== arl9, ADP-ribosylation factor-like 9, Danio rerio ==

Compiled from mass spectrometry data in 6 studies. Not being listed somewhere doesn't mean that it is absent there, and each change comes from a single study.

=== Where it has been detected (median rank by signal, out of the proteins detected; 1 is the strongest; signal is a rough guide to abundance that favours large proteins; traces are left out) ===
- eye [#1300 of 2700 (1 study)]
- ventricle [#1800 of 5000 (1 study)]
- atrium [#2100 of 5300 (1 study)]
- PAC2 cells [#2700 of 6400 (1 study)]
- sperm [#3100 of 4700 (1 study)]
- larval trunk [#3900 of 6800 (1 study)]
- larva [#3800 of 6000 (1 study)]